# Probable dynein light chain 2, cytoplasmic (dlc-2) in Caenorhabditis elegans

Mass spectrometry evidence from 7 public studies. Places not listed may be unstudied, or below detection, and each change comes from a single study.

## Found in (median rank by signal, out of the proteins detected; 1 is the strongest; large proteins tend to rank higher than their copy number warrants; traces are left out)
- young adult | no. 2000 of 4900 (1 study)
- whole animal | no. 2300 of 5200 (2 studies, 1700 to 2800)
- L4 larva | no. 3000 of 6000 (1 study)
- whole body | no. 3100 of 5200 (4 studies, 2200 to 3400)

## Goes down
- whole adult C. elegans worms | daf-2(e1370) vs wild type, both at day 15 of adulthood | 3.9× (n=4)